Contactin-6 (CNTN6), Homo sapiens [Q9UQ52]

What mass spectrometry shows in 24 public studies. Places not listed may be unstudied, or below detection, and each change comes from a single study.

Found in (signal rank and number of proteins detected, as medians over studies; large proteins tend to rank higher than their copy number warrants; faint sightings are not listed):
• bronchoalveolar lavage fluid [rank 610 of 1800 (3 studies, 520 to 2800)]
• cerebrospinal fluid [rank 550 of 1100 (10 studies, middle half 480 to 610)]
• amniotic fluid [rank 740 of 1700 (2 studies)]
• choroid plexus organoids [rank 3300 of 6300 (1 study)]
• prefrontal cortex [rank 4700 of 8500 (1 study)]

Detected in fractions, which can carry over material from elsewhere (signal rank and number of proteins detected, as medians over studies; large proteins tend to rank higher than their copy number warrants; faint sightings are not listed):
• bronchoalveolar lavage fluid, depleted of abundant proteins [rank 110 of 720 (1 study)]

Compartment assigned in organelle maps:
• nucleus (UniProt gives cell membrane) [iNeurons]

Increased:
• human neural stem cells differentiated in culture for 14 days vs human neural stem cells in culture; 14 days of differentiation (PBS) vs undifferentiated: 2.3x (n=3)
• embryoid bodies differentiated from human H9 embryonic stem cells vs human H9 embryonic stem cells; embryoid body differentiation vs undifferentiated stem cells: 2x (n=3)
• human KOLF2.1J iPSCs differentiated into neurons in culture; day 3 of neuronal differentiation vs undifferentiated iPSCs: quantified only in day 3 (n=5)
• human KOLF2.1J iPSCs differentiated into neurons in culture; day 7 of neuronal differentiation vs undifferentiated iPSCs: quantified only in day 7 (n=5)
• human KOLF2.1J iPSCs differentiated into neurons in culture; day 14 of neuronal differentiation vs undifferentiated iPSCs: quantified only in day 14 (n=5)
• human KOLF2.1J iPSCs differentiated into neurons in culture; day 21 of neuronal differentiation vs undifferentiated iPSCs: quantified only in day 21 (n=5)
• human KOLF2.1J iPSCs differentiated into neurons in culture; day 28 of neuronal differentiation vs undifferentiated iPSCs: quantified only in day 28 (n=5)

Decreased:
• albumin-depleted amniotic fluid from pregnant women; about 31-33 weeks vs about 20 weeks of gestation: 1.6x (n=7)
• cerebrospinal fluid from human patients; subarachnoid hemorrhage vs control: 1.6x (n=4)